STM1, Ribosome-associated protein STM1, Candida albicans [A0A1D8PK71]

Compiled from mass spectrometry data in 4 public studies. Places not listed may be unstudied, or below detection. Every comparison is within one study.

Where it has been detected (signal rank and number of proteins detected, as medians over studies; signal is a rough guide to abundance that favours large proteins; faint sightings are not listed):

cultured cells; #110 of 3600 (3 studies, 88 to 140)
bone marrow-derived macrophages (Mus musculus with Candida albicans); #590 of 9300 (1 study)

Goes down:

Candida albicans SC5314 cells; Lee medium vs YNB minimal medium: 2.6× (n=4)